# Macaca mulatta HNRNPU (Heterogeneous nuclear ribonucleoprotein U)

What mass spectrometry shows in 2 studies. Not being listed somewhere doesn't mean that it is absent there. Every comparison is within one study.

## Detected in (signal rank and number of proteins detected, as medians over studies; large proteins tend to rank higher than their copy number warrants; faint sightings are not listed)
  thymus [#53 of 6800 (1 study)]
  spleen [#96 of 6400 (1 study)]
  fallopian tube [#100 of 6400 (1 study)]
  ovary [#120 of 4400 (1 study)]
  pituitary gland [#160 of 7200 (1 study)]
  stomach [#220 of 6600 (1 study)]
  adrenal gland [#240 of 7100 (1 study)]
  duodenum [#230 of 5900 (1 study)]
  thyroid gland [#210 of 5000 (1 study)]
  ileocecum [#220 of 5300 (1 study)]
  uterus [#220 of 4800 (1 study)]
  lung [#270 of 6200 (1 study)]
  cecum [#300 of 6500 (1 study)]
  skin of back [#310 of 5300 (1 study)]
  aortic arch [#300 of 4800 (1 study)]
  pancreas [#350 of 5300 (1 study)]
  supramarginal gyrus [#470 of 6200 (1 study)]
  frontal pole [#460 of 6000 (1 study)]
  kidney [#470 of 5900 (1 study)]
  carotid artery [#440 of 4500 (1 study)]
  liver [#480 of 4900 (1 study)]
  superior temporal gyrus [#530 of 6000 (1 study)]
  femoral artery [#400 of 3500 (1 study)]
  facial skin [#400 of 3400 (1 study)]
  hippocampus [#530 of 5800 (1 study)]
  hypothalamus [#670 of 6100 (1 study)]
  primary visual cortex [#320 of 1200 (1 study)]
  femoral vein [#600 of 3300 (1 study)]
  heart [#610 of 3300 (1 study)]
  dorsolateral prefrontal cortex [#390 of 1100 (1 study)]
  entorhinal cortex [#490 of 1300 (1 study)]
  skeletal muscle [#640 of 2000 (1 study)]